## Sus scrofa PCYT2, Ethanolamine-phosphate cytidylyltransferase isoform 1

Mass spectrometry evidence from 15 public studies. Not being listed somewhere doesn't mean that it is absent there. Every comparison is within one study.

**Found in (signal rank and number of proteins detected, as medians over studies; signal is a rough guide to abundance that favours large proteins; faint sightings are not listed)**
duodenum | #770 of 3500 (1 study)
pancreas | #1100 of 6500 (2 studies, 970 to 1200)
liver | #1100 of 5600 (1 study)
kidney | #840 of 3300 (1 study)
stomach pylorus | #1100 of 3000 (1 study)
cerebral cortex | #1300 of 4600 (1 study)
ileum | #1200 of 3300 (1 study)
pancreatic ductal organoids | #1900 of 8300 (1 study)
caudate nucleus | #1500 of 5100 (1 study)
endometrium | #1700 of 5100 (1 study)
jejunum | #1500 of 3500 (1 study)
granulosa cells | #1600 of 3100 (1 study)
longissimus dorsi muscle | #2100 of 5100 (1 study)
anterior pituitary cells | #2400 of 6400 (1 study)
cecum | #2000 of 3500 (1 study)
skeletal muscle | #1900 of 3000 (1 study)
distal colon | #2100 of 3200 (1 study)
heart left ventricle | #2200 of 3500 (1 study)
proximal colon | #2200 of 3500 (1 study)
pituitary gland | #3000 of 6400 (1 study)
lung | #3500 of 6100 (1 study)

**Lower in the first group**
Duchenne muscular dystrophy model (DMD exon 52 deletion) vs wild type [skeletal muscle (tibialis cranialis) of 3.5-month-old pigs]: 1.6x (n=3)